## Schizosaccharomyces pombe SPCC1739.01 – Uncharacterized protein C1739.01 [O74463]

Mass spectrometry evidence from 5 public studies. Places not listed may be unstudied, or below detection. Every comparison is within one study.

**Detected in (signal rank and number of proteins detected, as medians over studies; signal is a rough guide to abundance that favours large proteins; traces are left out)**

- cultured cells  no. 1400 of 3000 (2 studies, 1000 to 1800)

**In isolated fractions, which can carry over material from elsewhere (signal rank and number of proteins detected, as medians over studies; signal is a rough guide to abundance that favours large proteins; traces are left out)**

- cultured cells, culture medium  no. 440 of 2800 (1 study)

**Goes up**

- phosphate-free medium for 4 h vs before starvation [Schizosaccharomyces pombe whole-cell lysates]: 2×
- phosphate-free medium for 8 h vs before starvation [Schizosaccharomyces pombe whole-cell lysates]: 2.7×
- phosphate-free medium for 12 h vs before starvation [Schizosaccharomyces pombe whole-cell lysates]: 3×
- phosphate-free medium for 24 h vs before starvation [Schizosaccharomyces pombe whole-cell lysates]: 2.8×

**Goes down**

- thiamine (6 h, slp1 repression) vs 0 h [fission yeast p41-nmt1:slp1 cells grown in EMM]: 1.5× (n=4)